**GST (Glutathione S-transferase), Glycine max**

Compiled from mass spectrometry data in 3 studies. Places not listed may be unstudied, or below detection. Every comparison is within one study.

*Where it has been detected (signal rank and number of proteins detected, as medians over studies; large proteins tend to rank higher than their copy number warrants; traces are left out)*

leaf; rank 950 of 4500 (2 studies, 790 to 1100)
alternative protein food; rank 1100 of 4300 (1 study)

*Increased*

low phosphate vs high phosphate — first trifoliate leaves of soybean (Williams 82) seedlings grown hydroponically — 7.6× (n=3)